Title: XP_020921569.1 (collagen alpha-1(IV) chain), Sus scrofa

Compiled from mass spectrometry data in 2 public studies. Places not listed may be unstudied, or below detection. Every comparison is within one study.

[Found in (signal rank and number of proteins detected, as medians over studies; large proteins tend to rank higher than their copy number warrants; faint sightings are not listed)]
skeletal muscle (thigh)  no. 460 of 1700 (1 study)
skeletal muscle  no. 550 of 1800 (2 studies, 400 to 690)
heart  no. 520 of 1300 (2 studies, 420 to 620)
skeletal muscle (upper arm)  no. 580 of 1600 (1 study)
biceps femoris muscle  no. 450 of 910 (1 study)
triceps brachii muscle  no. 500 of 950 (1 study)